== Atpsckmt (ATP synthase subunit C lysine N-methyltransferase) in Rattus norvegicus ==

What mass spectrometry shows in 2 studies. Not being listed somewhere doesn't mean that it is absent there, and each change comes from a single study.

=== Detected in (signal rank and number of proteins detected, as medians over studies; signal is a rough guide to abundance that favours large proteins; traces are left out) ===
  heart | no. 3000 of 6700 (1 study)
  INS-1E cells | no. 5800 of 10000 (1 study)

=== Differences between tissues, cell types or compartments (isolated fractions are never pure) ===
  Rattus norvegicus INS-1E cells | membrane fraction vs total lysate | 1.5× higher (n=3)